**mylz3, Fast skeletal muscle myosin light polypeptide 3, Danio rerio [Q9I8U7]**

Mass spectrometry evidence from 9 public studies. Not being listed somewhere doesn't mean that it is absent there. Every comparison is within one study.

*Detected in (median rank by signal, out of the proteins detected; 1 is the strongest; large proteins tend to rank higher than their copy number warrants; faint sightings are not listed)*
- larval trunk; no. 6 of 5700 (1 study)
- larva; no. 25 of 1300 (1 study)
- embryo; no. 30 of 1000 (2 studies, 18 to 41)
- atrium; no. 320 of 5300 (1 study)
- liver; no. 130 of 700 (1 study)
- testis; no. 160 of 1100 (1 study)
- eye; no. 310 of 1700 (2 studies, 110 to 510)

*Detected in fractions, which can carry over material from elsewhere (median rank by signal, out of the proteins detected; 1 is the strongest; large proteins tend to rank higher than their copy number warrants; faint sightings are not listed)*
- skeletal muscle, mitochondria; no. 17 of 1100 (1 study)